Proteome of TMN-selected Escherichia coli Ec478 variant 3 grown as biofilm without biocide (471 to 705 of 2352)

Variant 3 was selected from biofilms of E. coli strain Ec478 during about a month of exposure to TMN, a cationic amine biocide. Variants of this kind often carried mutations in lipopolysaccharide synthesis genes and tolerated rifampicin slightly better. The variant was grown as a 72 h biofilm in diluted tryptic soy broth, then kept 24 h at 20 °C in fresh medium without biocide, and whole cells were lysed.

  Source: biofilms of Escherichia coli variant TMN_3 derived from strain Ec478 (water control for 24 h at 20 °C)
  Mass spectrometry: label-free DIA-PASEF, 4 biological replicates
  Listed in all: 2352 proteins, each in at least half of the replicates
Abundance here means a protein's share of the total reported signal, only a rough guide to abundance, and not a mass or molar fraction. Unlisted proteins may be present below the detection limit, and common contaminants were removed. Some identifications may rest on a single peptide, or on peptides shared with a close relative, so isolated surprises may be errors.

dnaJ (Chaperone protein DnaJ) [P08622]: 0.045%; manZ (PTS system mannose-specific EIID component) [P69805]: 0.045%; sdaA (L-serine dehydratase 1) [P16095]: 0.045%; ddlA (D-alanine--D-alanine ligase A) [P0A6J8]: 0.044%; rdgC (Recombination-associated protein RdgC) [P36767]: 0.044%; folD (Bifunctional protein FolD) [P24186]: 0.044%; glnQ (Glutamine transport ATP-binding protein GlnQ) [P10346]: 0.044%; hisS (Histidine--tRNA ligase) [P60906]: 0.044%; dsbC (Thiol:disulfide interchange protein DsbC) [P0AEG6]: 0.044%; queF (NADPH-dependent 7-cyano-7-deazaguanine reductase) [Q46920]: 0.043%; deoA (Thymidine phosphorylase) [P07650]: 0.043%; kdsB (3-deoxy-manno-octulosonate cytidylyltransferase) [P04951]: 0.043%; ydgJ (Uncharacterized oxidoreductase YdgJ) [P77376]: 0.043%; ggt (Glutathione hydrolase proenzyme) [P18956]: 0.043%; yicC (Endoribonuclease YicC) [P23839]: 0.042%; yeiP (Elongation factor P-like protein) [P0A6N8]: 0.042%; engB (Probable GTP-binding protein EngB) [P0A6P7]: 0.042%; ptsG (PTS system glucose-specific EIICB component) [P69786]: 0.042%; msrC (Free methionine-R-sulfoxide reductase) [P76270]: 0.042%; yajG (Uncharacterized lipoprotein YajG) [P0ADA5]: 0.041%; cyoB (Cytochrome bo(3) ubiquinol oxidase subunit 1) [P0ABI8]: 0.041%; ybeZ (PhoH-like protein) [P0A9K3]: 0.041%; artI (Putative ABC transporter arginine-binding protein 2) [P30859]: 0.041%; hyaB (Hydrogenase-1 large chain) [P0ACD8]: 0.041%; nuoI (NADH-quinone oxidoreductase subunit I) [P0AFD6]: 0.041%; zapG (Z-ring associated protein G) [P0ADW3]: 0.041%; dmsA (Dimethyl sulfoxide reductase DmsA) [P18775]: 0.041%; pflA (Pyruvate formate-lyase 1-activating enzyme) [P0A9N4]: 0.041%; glpK (Glycerol kinase) [P0A6F3]: 0.041%; ycaR (UPF0434 protein YcaR) [P0AAZ7]: 0.041%.
pmbA (Metalloprotease PmbA) [P0AFK0]: 0.041%; hslO (33 kDa chaperonin) [P0A6Y5]: 0.041%; lolB (Outer-membrane lipoprotein LolB) [P61320]: 0.04%; raiA (Ribosome-associated inhibitor A) [P0AD49]: 0.04%; hflK (Modulator of FtsH protease HflK) [P0ABC7]: 0.04%; aroB (3-dehydroquinate synthase) [P07639]: 0.04%; fadL (Long-chain fatty acid transport protein) [P10384]: 0.04%; mtlA (PTS system mannitol-specific EIICBA component) [P00550]: 0.04%; melA (Alpha-galactosidase) [P06720]: 0.039%; psd (Phosphatidylserine decarboxylase proenzyme) [P0A8K1]: 0.039%; apaG (Protein ApaG) [P62672]: 0.039%; aldB (Aldehyde dehydrogenase B) [P37685]: 0.039%; yebY (Uncharacterized protein YebY) [P64506]: 0.039%; fadR (Fatty acid metabolism regulator protein) [P0A8V6]: 0.039%; putA (Bifunctional protein PutA) [P09546]: 0.039%; sixA (Phosphohistidine phosphatase SixA) [P76502]: 0.038%; rhlB (ATP-dependent RNA helicase RhlB) [P0A8J8]: 0.038%; ddlB (D-alanine--D-alanine ligase B) [P07862]: 0.038%; yiiS (UPF0381 protein YiiS) [P32162]: 0.038%; secG (Protein-export membrane protein SecG) [P0AG99]: 0.038%; speB (Agmatinase) [P60651]: 0.038%; glmU (Bifunctional protein GlmU) [P0ACC7]: 0.038%; bfr (Bacterioferritin) [P0ABD3]: 0.038%; tyrS (Tyrosine--tRNA ligase) [P0AGJ9]: 0.038%; ygiN (Probable quinol monooxygenase YgiN) [P0ADU2]: 0.038%; yajO (1-deoxyxylulose-5-phosphate synthase YajO) [P77735]: 0.038%; secD (Protein translocase subunit SecD) [P0AG90]: 0.038%; gcvP (Glycine dehydrogenase (decarboxylating)) [P33195]: 0.038%; poxB (Pyruvate dehydrogenase [ubiquinone]) [P07003]: 0.037%; phoP (Transcriptional regulatory protein PhoP) [P23836]: 0.037%.
folP (Dihydropteroate synthase) [P0AC13]: 0.037%; gloB (Hydroxyacylglutathione hydrolase GloB) [P0AC84]: 0.037%; glaH (Glutarate 2-hydroxylase) [P76621]: 0.037%; hyaA (Hydrogenase-1 small chain) [P69739]: 0.037%; ynhG (Probable L,D-transpeptidase YnhG) [P76193]: 0.037%; yqfB (N(4)-acetylcytidine amidohydrolase) [P67603]: 0.037%; damX (Cell division protein DamX) [P11557]: 0.037%; dadX (Alanine racemase, catabolic) [P29012]: 0.036%; yghU (Disulfide-bond oxidoreductase YghU) [Q46845]: 0.036%; argD (Acetylornithine/succinyldiaminopimelate aminotransferase) [P18335]: 0.036%, seen in 3 of 4; fre (NAD(P)H-flavin reductase) [P0AEN1]: 0.036%; glyQ (Glycine--tRNA ligase alpha subunit) [P00960]: 0.036%; fabH (Beta-ketoacyl-[acyl-carrier-protein] synthase III) [P0A6R0]: 0.035%; rlmN (Dual-specificity RNA methyltransferase RlmN) [P36979]: 0.035%; yeeN (Probable transcriptional regulatory protein YeeN) [P0A8A2]: 0.035%; cnoX (Chaperedoxin) [P77395]: 0.035%; cyoA (Cytochrome bo(3) ubiquinol oxidase subunit 2) [P0ABJ1]: 0.035%; prfB (Peptide chain release factor RF2) [P07012]: 0.035%; rpe (Ribulose-phosphate 3-epimerase) [P0AG07]: 0.035%; panB (3-methyl-2-oxobutanoate hydroxymethyltransferase) [P31057]: 0.035%; aroF (Phospho-2-dehydro-3-deoxyheptonate aldolase, Tyr-sensitive) [P00888]: 0.035%; map (Methionine aminopeptidase) [P0AE18]: 0.035%; csgC (Curli assembly protein CsgC) [P52107]: 0.034%; lepA (Elongation factor 4) [P60785]: 0.034%; hinT (Purine nucleoside phosphoramidase) [P0ACE7]: 0.034%; argS (Arginine--tRNA ligase) [P11875]: 0.034%; yciE (Protein YciE) [P21363]: 0.034%; pyrF (Orotidine 5'-phosphate decarboxylase) [P08244]: 0.034%; csgD (CsgBAC operon transcriptional regulatory protein) [P52106]: 0.034%; maeB (NADP-dependent malic enzyme) [P76558]: 0.034%.
yhhX (Uncharacterized oxidoreductase YhhX) [P46853]: 0.034%; hemB (Delta-aminolevulinic acid dehydratase) [P0ACB2]: 0.034%; galK (Galactokinase) [P0A6T3]: 0.034%; sufC (Probable ATP-dependent transporter SufC) [P77499]: 0.034%; rcnB (Nickel/cobalt homeostasis protein RcnB) [P64534]: 0.034%; efeO (Iron uptake system component EfeO) [P0AB24]: 0.033%; queD (6-carboxy-5,6,7,8-tetrahydropterin synthase) [P65870]: 0.033%; kdgR (HTH-type transcriptional regulator KdgR) [P76268]: 0.033%; aroE (Shikimate dehydrogenase (NADP(+))) [P15770]: 0.033%; roxA (Ribosomal protein uL16 3-hydroxylase) [P27431]: 0.033%; glgP (Glycogen phosphorylase) [P0AC86]: 0.033%; ybiB (Uncharacterized protein YbiB) [P30177]: 0.033%; dcuA (C4-dicarboxylate transporter DcuA) [P0ABN5]: 0.033%; ycgB (Uncharacterized protein YcgB) [P29013]: 0.033%; yfcH (Epimerase family protein YfcH) [P77775]: 0.033%; tsaC (Threonylcarbamoyl-AMP synthase) [P45748]: 0.033%; ychN (Protein YchN) [P0AB52]: 0.033%; ycdX (Probable phosphatase YcdX) [P75914]: 0.033%; cysH (Phosphoadenosine 5'-phosphosulfate reductase) [P17854]: 0.032%; prfC (Peptide chain release factor RF3) [P0A7I4]: 0.032%; glsA1 (Glutaminase 1) [P77454]: 0.032%; murA (UDP-N-acetylglucosamine 1-carboxyvinyltransferase) [P0A749]: 0.032%; nagE (PTS system N-acetylglucosamine-specific EIICBA component) [P09323]: 0.031%; gloC (Hydroxyacylglutathione hydrolase GloC) [P75849]: 0.031%; rsmC (Ribosomal RNA small subunit methyltransferase C) [P39406]: 0.031%; glnS (Glutamine--tRNA ligase) [P00962]: 0.031%; ybiT (Probable ATP-binding protein YbiT) [P0A9U3]: 0.031%; rpmH (Large ribosomal subunit protein bL34) [P0A7P5]: 0.031%; proQ (RNA chaperone ProQ) [P45577]: 0.031%; ddpA (Probable D,D-dipeptide-binding periplasmic protein DdpA) [P76128]: 0.031%.
trpA (Tryptophan synthase alpha chain) [P0A877]: 0.031%; lipA (Lipoyl synthase) [P60716]: 0.031%; fabD (Malonyl CoA-acyl carrier protein transacylase) [P0AAI9]: 0.031%; slyD (FKBP-type peptidyl-prolyl cis-trans isomerase SlyD) [P0A9K9]: 0.031%; yfgM (Ancillary SecYEG translocon subunit) [P76576]: 0.031%; cysP (Thiosulfate-binding protein) [P16700]: 0.031%; acnA (Aconitate hydratase A) [P25516]: 0.031%; yeeZ (Protein YeeZ) [P0AD12]: 0.031%; yciF (Protein YciF) [P21362]: 0.031%; nadE (NH(3)-dependent NAD(+) synthetase) [P18843]: 0.031%; purR (HTH-type transcriptional repressor PurR) [P0ACP7]: 0.031%; uxaC (Uronate isomerase) [P0A8G3]: 0.031%; ribC (Riboflavin synthase) [P0AFU8]: 0.031%; ybeD (UPF0250 protein YbeD) [P0A8J4]: 0.031%; nrdR (Transcriptional repressor NrdR) [P0A8D0]: 0.031%; glmM (Phosphoglucosamine mutase) [P31120]: 0.03%; rob (Right origin-binding protein) [P0ACI0]: 0.03%; nagK (N-acetyl-D-glucosamine kinase) [P75959]: 0.03%; lsrG ((4S)-4-hydroxy-5-phosphonooxypentane-2,3-dione isomerase) [P64461]: 0.03%; nagB (Glucosamine-6-phosphate deaminase) [P0A759]: 0.03%; rluB (Ribosomal large subunit pseudouridine synthase B) [P37765]: 0.03%; yceI (Protein YceI) [P0A8X2]: 0.03%; slp (Outer membrane protein Slp) [P37194]: 0.03%; nupC (Nucleoside permease NupC) [P0AFF2]: 0.029%; obgE (GTPase ObgE/CgtA) [P42641]: 0.029%; accA (Acetyl-coenzyme A carboxylase carboxyl transferase subunit alpha) [P0ABD5]: 0.029%; ydcH (Uncharacterized protein YdcH) [P0ACW6]: 0.029%; sohB (Probable protease SohB) [P0AG14]: 0.029%; pdxB (Erythronate-4-phosphate dehydrogenase) [P05459]: 0.029%; gstA (Glutathione S-transferase GstA) [P0A9D2]: 0.029%.
ansB (L-asparaginase 2) [P00805]: 0.029%; fumB (Fumarate hydratase class I, anaerobic) [P14407]: 0.029%; nagD (Ribonucleotide monophosphatase NagD) [P0AF24]: 0.029%; ilvH (Acetolactate synthase isozyme 3 small subunit) [P00894]: 0.029%; gpsA (Glycerol-3-phosphate dehydrogenase [NAD(P)+]) [P0A6S7]: 0.028%; cmk (Cytidylate kinase) [P0A6I0]: 0.028%; aroC (Chorismate synthase) [P12008]: 0.028%; ydfZ (Putative selenoprotein YdfZ) [P64463]: 0.028%; tldD (Metalloprotease TldD) [P0AGG8]: 0.028%; nuoF (NADH-quinone oxidoreductase subunit F) [P31979]: 0.028%; maeA (NAD-dependent malic enzyme) [P26616]: 0.028%; rnb (Exoribonuclease 2) [P30850]: 0.028%; rnr (Ribonuclease R) [P21499]: 0.028%; bcsB (Cyclic di-GMP-binding protein) [P37652]: 0.028%; galM (Aldose 1-epimerase) [P0A9C3]: 0.028%; fic (Probable protein adenylyltransferase Fic) [P20605]: 0.028%; ydiZ (Uncharacterized protein YdiZ) [P64479]: 0.028%; ispG (4-hydroxy-3-methylbut-2-en-1-yl diphosphate synthase (flavodoxin)) [P62620]: 0.027%; glgC (Glucose-1-phosphate adenylyltransferase) [P0A6V1]: 0.027%; yceF (7-methyl-GTP pyrophosphatase) [P0A729]: 0.027%; yaiA (Uncharacterized protein YaiA) [P0AAN5]: 0.027%; bluF (Blue light- and temperature-regulated antirepressor BluF) [P75990]: 0.027%; lpxM (Lipid A biosynthesis myristoyltransferase) [P24205]: 0.027%; yajL (Protein/nucleic acid deglycase 3) [Q46948]: 0.027%; yieH (6-phosphogluconate phosphatase) [P31467]: 0.027%; pdxJ (Pyridoxine 5'-phosphate synthase) [P0A794]: 0.027%; rplP (Large ribosomal subunit protein uL16) [P0ADY7]: 0.027%; rlpA (Endolytic peptidoglycan transglycosylase RlpA) [P10100]: 0.027%; lpoA (Penicillin-binding protein activator LpoA) [P45464]: 0.027%; agaR (Putative aga operon transcriptional repressor) [P0ACK2]: 0.027%.
yggX (Probable Fe(2+)-trafficking protein) [P0A8P3]: 0.026%; ptsH (Phosphocarrier protein HPr) [P0AA04]: 0.026%; hxpB (Hexitol phosphatase B) [P77247]: 0.026%; pdxK (Pyridoxine/pyridoxal/pyridoxamine kinase) [P40191]: 0.026%; glpD (Aerobic glycerol-3-phosphate dehydrogenase) [P13035]: 0.026%; ydfG (NADP-dependent 3-hydroxy acid dehydrogenase YdfG) [P39831]: 0.026%; trxB (Thioredoxin reductase) [P0A9P4]: 0.026%; mppA (Periplasmic murein peptide-binding protein MppA) [P77348]: 0.026%; yeaH (UPF0229 protein YeaH) [P76235]: 0.026%; lamB (Maltoporin) [P02943]: 0.026%; rsmA (Ribosomal RNA small subunit methyltransferase A) [P06992]: 0.026%; ffh (Signal recognition particle protein) [P0AGD7]: 0.026%; fumA (Fumarate hydratase class I, aerobic) [P0AC33]: 0.026%; pspA (Phage shock protein A) [P0AFM6]: 0.026%; pepT (Peptidase T) [P29745]: 0.026%; msbA (ATP-dependent lipid A-core flippase) [P60752]: 0.026%; narH (Respiratory nitrate reductase 1 beta chain) [P11349]: 0.026%; loiP (Metalloprotease LoiP) [P25894]: 0.026%; tas (Protein tas) [P0A9T4]: 0.026%; gor (Glutathione reductase) [P06715]: 0.026%; rodZ (Cytoskeleton protein RodZ) [P27434]: 0.025%; ydhQ (Protein YdhQ) [P77552]: 0.025%; polA (DNA polymerase I) [P00582]: 0.025%; yebC (Probable transcriptional regulatory protein YebC) [P0A8A0]: 0.025%; sufA (Iron-sulfur cluster assembly protein SufA) [P77667]: 0.025%; yaeQ (Uncharacterized protein YaeQ) [P0AA97]: 0.025%; ivy (Inhibitor of vertebrate lysozyme) [P0AD59]: 0.025%; yqjG (Glutathionyl-hydroquinone reductase YqjG) [P42620]: 0.025%; ytfJ (Uncharacterized protein YtfJ) [P39187]: 0.025%; dksA (RNA polymerase-binding transcription factor DksA) [P0ABS1]: 0.025%.
yghA (Uncharacterized oxidoreductase YghA) [P0AG84]: 0.025%; yhdW (Putative amino-acid ABC transporter-binding protein YhdW) [P45766]: 0.025%; secA (Protein translocase subunit SecA) [P10408]: 0.025%; mtlD (Mannitol-1-phosphate 5-dehydrogenase) [P09424]: 0.025%; hemC (Porphobilinogen deaminase) [P06983]: 0.025%; pncA (Nicotinamidase) [P21369]: 0.025%; treC (Trehalose-6-phosphate hydrolase) [P28904]: 0.025%; slyA (Transcriptional regulator SlyA) [P0A8W2]: 0.025%; ftnA (Bacterial non-heme ferritin) [P0A998]: 0.025%; cpxR (Transcriptional regulatory protein CpxR) [P0AE88]: 0.024%; can (Carbonic anhydrase 2) [P61517]: 0.024%; mlaD (Intermembrane phospholipid transport system binding protein MlaD) [P64604]: 0.024%; secF (Protein translocase subunit SecF) [P0AG93]: 0.024%; mrp (Iron-sulfur cluster carrier protein) [P0AF08]: 0.024%; pyrH (Uridylate kinase) [P0A7E9]: 0.024%; fis (DNA-binding protein Fis) [P0A6R3]: 0.024%; chaB (Putative cation transport regulator ChaB) [P0AE63]: 0.024%; yihX (Alpha-D-glucose 1-phosphate phosphatase YihX) [P0A8Y3]: 0.024%; yfeX (Dye-decolorizing peroxidase YfeX) [P76536]: 0.024%; dcp (Dipeptidyl carboxypeptidase) [P24171]: 0.024%; panD (Aspartate 1-decarboxylase) [P0A790]: 0.024%; yfbR (5'-deoxynucleotidase YfbR) [P76491]: 0.024%; cysI (Sulfite reductase [NADPH] hemoprotein beta-component) [P17846]: 0.024%; ispH (4-hydroxy-3-methylbut-2-enyl diphosphate reductase) [P62623]: 0.024%; ilvC (Ketol-acid reductoisomerase (NADP(+))) [P05793]: 0.024%.